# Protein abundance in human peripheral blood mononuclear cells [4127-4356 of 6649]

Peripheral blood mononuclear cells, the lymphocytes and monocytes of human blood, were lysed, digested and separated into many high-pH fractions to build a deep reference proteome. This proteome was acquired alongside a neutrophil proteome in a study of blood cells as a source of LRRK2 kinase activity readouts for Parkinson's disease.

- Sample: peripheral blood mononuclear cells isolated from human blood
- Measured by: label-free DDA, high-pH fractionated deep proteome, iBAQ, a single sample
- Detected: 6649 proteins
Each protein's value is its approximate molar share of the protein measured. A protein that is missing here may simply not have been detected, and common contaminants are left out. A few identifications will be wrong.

gene_name	name	abundance (ppm)
TATDN3	Deoxyribonuclease TATDN3	6.2
CXCL3	C-X-C motif chemokine 3	6.2
ABCD2	ATP-binding cassette sub-family D member 2	6.2
SCRIB	Protein scribble homolog	6.2
SELENOF	Selenoprotein F	6.2
GTF3C5	General transcription factor 3C polypeptide 5	6.2
RINL	Ras and Rab interactor-like protein	6.2
METTL9	Protein-L-histidine N-pros-methyltransferase	6.2
PTPMT1	Phosphatidylglycerophosphatase and protein-tyrosine phosphatase 1	6.2
SRPK1	SRSF protein kinase 1	6.2
RIOX2	Ribosomal oxygenase 2	6.2
CNOT6L/CNOT6	CCR4-NOT transcription complex subunit 6-like	6.2
GCC2	GRIP and coiled-coil domain-containing protein 2	6.1
VPS53	Vacuolar protein sorting-associated protein 53 homolog	6.1
CLEC11A	C-type lectin domain family 11 member A	6.1
ZNF787	Zinc finger protein 787	6.1
PIGS	GPI-anchor transamidase component PIGS	6.1
EDC3	Enhancer of mRNA-decapping protein 3	6.1
IL1RN	Interleukin-1 receptor antagonist protein	6.1
INTS6	Integrator complex subunit 6	6.1
PAN3	PAN2-PAN3 deadenylation complex subunit PAN3	6.1
TOX4	TOX high mobility group box family member 4	6.1
MED4	Mediator of RNA polymerase II transcription subunit 4	6.1
MYCBP2	E3 ubiquitin-protein ligase MYCBP2	6.1
BOD1L1	Biorientation of chromosomes in cell division protein 1-like 1	6.1
RANBP9	Ran-binding protein 9	6.1
PRPF38B	Pre-mRNA-splicing factor 38B	6.1
RABGGTB	Geranylgeranyl transferase type-2 subunit beta	6.1
ITIH3	Inter-alpha-trypsin inhibitor heavy chain H3	6.1
RBM5	RNA-binding protein 5	6.1
CLPX	ATP-dependent clpX-like chaperone, mitochondrial	6
CDC37L1	Hsp90 co-chaperone Cdc37-like 1	6
RNF214	RING finger protein 214	6
PPOX	Protoporphyrinogen oxidase	6
TAGLN	Transgelin	6
RBM34	RNA-binding protein 34	6
TCAF2	TRPM8 channel-associated factor 2	6
GBA1	Lysosomal acid glucosylceramidase	6
RIPK3	Receptor-interacting serine/threonine-protein kinase 3	6
HEMK2	Methyltransferase HEMK2	6
COG5	Conserved oligomeric Golgi complex subunit 5	6
NUP160	Nuclear pore complex protein Nup160	6
SURF1	Surfeit locus protein 1	6
SETX	Probable helicase senataxin	6
DENND2D	DENN domain-containing protein 2D	6
TMCC2	Transmembrane and coiled-coil domains protein 2	6
RINT1	RAD50-interacting protein 1	6
STXBP1	Syntaxin-binding protein 1	6
CNOT11	CCR4-NOT transcription complex subunit 11	6
DYNC2H1	Cytoplasmic dynein 2 heavy chain 1	6
CEACAM1	Cell adhesion molecule CEACAM1	5.9
PHF10	PHD finger protein 10	5.9
TUBB2A	Tubulin beta-2A chain	5.9
LARP7	La-related protein 7	5.9
HSCB	Iron-sulfur cluster co-chaperone protein HscB	5.9
USE1	Vesicle transport protein USE1	5.9
FNBP4	Formin-binding protein 4	5.9
EFR3A	Protein EFR3 homolog A	5.9
RIPK2	Receptor-interacting serine/threonine-protein kinase 2	5.9
GRAMD1A	Protein Aster-A	5.9
KAT7	Histone acetyltransferase KAT7	5.9
ZNF800	Zinc finger protein 800	5.9
ALG2	Alpha-1,3/1,6-mannosyltransferase ALG2	5.9
MAN2A2	Alpha-mannosidase 2x	5.9
LARP4B	La-related protein 4B	5.9
CUX1	Homeobox protein cut-like 1	5.9
B4GALT5	Beta-1,4-galactosyltransferase 5	5.8
SMAD3	Mothers against decapentaplegic homolog 3	5.8
REXO2	Oligoribonuclease, mitochondrial	5.8
C1orf162	Transmembrane protein C1orf162	5.8
FUCA2	Plasma alpha-L-fucosidase	5.8
SH3BP5L	SH3 domain-binding protein 5-like	5.8
ARHGAP26	Rho GTPase-activating protein 26	5.8
AARS2	Alanine--tRNA ligase, mitochondrial	5.8
ZBTB7B	Zinc finger and BTB domain-containing protein 7B	5.8
MPHOSPH10	U3 small nucleolar ribonucleoprotein protein MPP10	5.8
SERPINA4	Kallistatin	5.8
PPIL2	RING-type E3 ubiquitin-protein ligase PPIL2	5.8
CWC27	Spliceosome-associated protein CWC27 homolog	5.8
POP7	Ribonuclease P protein subunit p20	5.8
MTIF3	Translation initiation factor IF-3, mitochondrial	5.8
SCAF8	SR-related and CTD-associated factor 8	5.8
TRIM56	E3 ubiquitin-protein ligase TRIM56	5.8
IL7R	Interleukin-7 receptor subunit alpha	5.8
GIMAP6	GTPase IMAP family member 6	5.8
NBAS	NBAS subunit of NRZ tethering complex	5.8
MSH6	DNA mismatch repair protein Msh6	5.8
KBTBD11	Kelch repeat and BTB domain-containing protein 11	5.8
TRMT6	tRNA (adenine(58)-N(1))-methyltransferase non-catalytic subunit TRM6	5.8
AFTPH	Aftiphilin	5.8
GOLIM4	Golgi integral membrane protein 4	5.8
DSN1	Kinetochore-associated protein DSN1 homolog	5.8
CEP135	Centrosomal protein of 135 kDa	5.8
TLR8	Toll-like receptor 8	5.8
MED11	Mediator of RNA polymerase II transcription subunit 11	5.8
SCAF1	Splicing factor, arginine/serine-rich 19	5.7
ALKBH5	RNA demethylase ALKBH5	5.7
PIGK	GPI-anchor transamidase	5.7
RIPOR3	RIPOR family member 3	5.7
WBP4	WW domain-binding protein 4	5.7
YPEL5	Protein yippee-like 5	5.7
VMP1	Vacuole membrane protein 1	5.7
CALHM5	Calcium homeostasis modulator protein 5	5.7
FER	Tyrosine-protein kinase Fer	5.7
TTC27	Tetratricopeptide repeat protein 27	5.7
FUT8	Alpha-(1,6)-fucosyltransferase	5.7
USP3	Ubiquitin carboxyl-terminal hydrolase 3	5.7
PHC3	Polyhomeotic-like protein 3	5.7
CBLL1	E3 ubiquitin-protein ligase Hakai	5.7
FGD2	FYVE, RhoGEF and PH domain-containing protein 2	5.7
NFATC3	Nuclear factor of activated T-cells, cytoplasmic 3	5.7
PPTC7	Protein phosphatase PTC7 homolog	5.7
FAM136A	Protein FAM136A	5.7
SURF6	Surfeit locus protein 6	5.7
THNSL1	Threonine synthase-like 1	5.7
PARP9	Protein mono-ADP-ribosyltransferase PARP9	5.7
NAIP	Baculoviral IAP repeat-containing protein 1	5.7
ELP5	Elongator complex protein 5	5.7
LSM7	U6 snRNA-associated Sm-like protein LSm7	5.7
TAPT1	Transmembrane anterior posterior transformation protein 1 homolog	5.6
CLN5	Bis(monoacylglycero)phosphate synthase CLN5	5.6
MMP1	Interstitial collagenase	5.6
NKAP/NKAPL	NF-kappa-B-activating protein	5.6
ZNF622	Cytoplasmic 60S subunit biogenesis factor ZNF622	5.6
FAM118B	Protein FAM118B	5.6
SCFD2	Sec1 family domain-containing protein 2	5.6
COMMD7	COMM domain-containing protein 7	5.6
CLASP2	CLIP-associating protein 2	5.6
SIRT5	NAD-dependent protein deacylase sirtuin-5, mitochondrial	5.6
COA7	Cytochrome c oxidase assembly factor 7	5.6
TMX2	Thioredoxin-related transmembrane protein 2	5.6
NLN	Neurolysin, mitochondrial	5.6
DOHH	Deoxyhypusine hydroxylase	5.6
PCTP	Phosphatidylcholine transfer protein	5.6
TTYH3	Protein tweety homolog 3	5.6
PSMG1	Proteasome assembly chaperone 1	5.6
AAAS	Aladin	5.6
PRPF18	Pre-mRNA-splicing factor 18	5.6
GPATCH11	G patch domain-containing protein 11	5.6
INTS4	Integrator complex subunit 4	5.6
CRNKL1	Crooked neck-like protein 1	5.6
TMEM175	Endosomal/lysosomal proton channel TMEM175	5.5
NFU1	NFU1 iron-sulfur cluster scaffold homolog, mitochondrial	5.5
AGO2	Protein argonaute-2	5.5
TMEM41A	Transmembrane protein 41A	5.5
CRADD	Death domain-containing protein CRADD	5.5
CEACAM6	Cell adhesion molecule CEACAM6	5.5
RPRD2	Regulation of nuclear pre-mRNA domain-containing protein 2	5.5
CC2D1A	Coiled-coil and C2 domain-containing protein 1A	5.5
MRM3	rRNA methyltransferase 3, mitochondrial	5.5
SIGLEC9	Sialic acid-binding Ig-like lectin 9	5.5
CEP43	Centrosomal protein 43	5.5
SP110	Sp110 nuclear body protein	5.5
FAM210A	Protein FAM210A	5.5
ABCD1	ATP-binding cassette sub-family D member 1	5.5
CEP57	Centrosomal protein of 57 kDa	5.5
PUM3	Pumilio homolog 3	5.5
RUSF1	RUS family member 1	5.5
SEPTIN8	Septin-8	5.5
ADRM1	Proteasomal ubiquitin receptor ADRM1	5.5
CTDNEP1	CTD nuclear envelope phosphatase 1	5.5
STRIP1	Striatin-interacting protein 1	5.5
GIMAP2	GTPase IMAP family member 2	5.5
AGPAT2	1-acyl-sn-glycerol-3-phosphate acyltransferase beta	5.5
TIMM29	Mitochondrial import inner membrane translocase subunit Tim29	5.5
FBXO7	F-box only protein 7	5.5
FCGR1BP/FCGR1A	Putative high affinity immunoglobulin gamma Fc receptor IB	5.4
ARHGEF12	Rho guanine nucleotide exchange factor 12	5.4
COQ3	Ubiquinone biosynthesis O-methyltransferase, mitochondrial	5.4
WTAP	Pre-mRNA-splicing regulator WTAP	5.4
SGF29	SAGA-associated factor 29	5.4
PCIF1	mRNA (2'-O-methyladenosine-N(6)-)-methyltransferase	5.4
BUD23	18S rRNA (guanine-N(7))-methyltransferase	5.4
KPNA2	Importin subunit alpha-1	5.4
PES1	Pescadillo homolog	5.4
LARS2	Leucine--tRNA ligase, mitochondrial	5.4
MTRES1	Mitochondrial transcription rescue factor 1	5.4
PARP10	Protein mono-ADP-ribosyltransferase PARP10	5.4
SPNS1	Protein spinster homolog 1	5.4
FOXJ3	Forkhead box protein J3	5.4
SATB1	DNA-binding protein SATB1	5.4
ACSL3	Fatty acid CoA ligase Acsl3	5.4
NPL	N-acetylneuraminate lyase	5.4
SMPD4	Sphingomyelin phosphodiesterase 4	5.4
TRAPPC10	Trafficking protein particle complex subunit 10	5.4
GATM	Glycine amidinotransferase, mitochondrial	5.4
FAM91A1	Protein FAM91A1	5.4
NFS1	Cysteine desulfurase	5.4
ARL2	ADP-ribosylation factor-like protein 2	5.4
MIOS	GATOR2 complex protein MIOS	5.4
ATP6V0A2	V-type proton ATPase 116 kDa subunit a 2	5.3
TRIP11	Thyroid receptor-interacting protein 11	5.3
MRPL45	Large ribosomal subunit protein mL45	5.3
COQ6	Ubiquinone biosynthesis monooxygenase COQ6, mitochondrial	5.3
KDM1A	Lysine-specific histone demethylase 1A	5.3
ARFGEF2	Brefeldin A-inhibited guanine nucleotide-exchange protein 2	5.3
ITGB1BP1	Integrin beta-1-binding protein 1	5.3
DDX54	ATP-dependent RNA helicase DDX54	5.3
DDX56	Probable ATP-dependent RNA helicase DDX56	5.3
RIOK3	Serine/threonine-protein kinase RIO3	5.3
PPFIA1	Liprin-alpha-1	5.3
MFN1	Mitofusin-1	5.3
ITPRIP	Inositol 1,4,5-trisphosphate receptor-interacting protein	5.3
DOP1B	Protein DOP1B	5.3
RCL1	RNA 3'-terminal phosphate cyclase-like protein	5.3
ZNF326	DBIRD complex subunit ZNF326	5.3
PPP3CC	Serine/threonine-protein phosphatase 2B catalytic subunit gamma isoform	5.3
TOMM40L	Mitochondrial import receptor subunit TOM40B	5.3
BRD2	Bromodomain-containing protein 2	5.3
ALG3	Dol-P-Man:Man(5)GlcNAc(2)-PP-Dol alpha-1,3-mannosyltransferase	5.3
NAA25	N-alpha-acetyltransferase 25, NatB auxiliary subunit	5.3
MIS12	Protein MIS12 homolog	5.3
LMAN2L	VIP36-like protein	5.2
LRWD1	Leucine-rich repeat and WD repeat-containing protein 1	5.2
PLOD1	Procollagen-lysine,2-oxoglutarate 5-dioxygenase 1	5.2
MALT1	Mucosa-associated lymphoid tissue lymphoma translocation protein 1	5.2
PSAT1	Phosphoserine aminotransferase	5.2
BMS1	Ribosome biogenesis protein BMS1 homolog	5.2
KLC4	Kinesin light chain 4	5.2
BDH2	Dehydrogenase/reductase SDR family member 6	5.2
TBP/TBPL2	TATA-box-binding protein	5.2
ATL2	Atlastin-2	5.2
SPAST	Spastin	5.2
C8A	Complement component C8 alpha chain	5.2
SLC35D3	Solute carrier family 35 member D3	5.2
SEC24D	Protein transport protein Sec24D	5.2
AHCTF1	Protein ELYS	5.2
EMB	Embigin	5.2
SLC4A2	Anion exchange protein 2	5.2
THEM4	Acyl-coenzyme A thioesterase THEM4	5.2